Schizosaccharomyces pombe tys1 – Tyrosine--tRNA ligase, cytoplasmic

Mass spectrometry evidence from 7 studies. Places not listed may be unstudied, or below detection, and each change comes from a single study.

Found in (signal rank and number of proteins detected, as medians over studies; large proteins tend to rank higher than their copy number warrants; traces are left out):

* cultured cells [rank 260 of 1800 (4 studies, 230 to 300)]

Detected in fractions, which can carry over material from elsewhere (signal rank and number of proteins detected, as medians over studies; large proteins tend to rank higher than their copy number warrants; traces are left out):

* cultured cells, culture medium [rank 340 of 2800 (1 study)]

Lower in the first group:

* Schizosaccharomyces pombe whole-cell lysates | phosphate-free medium for 8 h vs before starvation | 1.6×
* Schizosaccharomyces pombe whole-cell lysates | phosphate-free medium for 12 h vs before starvation | 1.8×
* Schizosaccharomyces pombe whole-cell lysates | phosphate-free medium for 24 h vs before starvation | 2.3×

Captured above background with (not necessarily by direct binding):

* anti-GFP pull-downs from Schizosaccharomyces pombe cells | Epe1-GFP pull-down vs untagged control | 2.1× (n=3)